## LOC100782001 Succinate--CoA ligase in Glycine max

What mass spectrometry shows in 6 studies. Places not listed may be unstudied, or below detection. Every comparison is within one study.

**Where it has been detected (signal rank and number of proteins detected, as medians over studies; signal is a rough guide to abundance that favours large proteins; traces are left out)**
- radicle	rank 590 of 3100 (1 study)
- seed	rank 830 of 3500 (1 study)
- leaf	rank 830 of 1900 (3 studies, 450 to 1000)
- alternative protein food	rank 1400 of 4300 (1 study)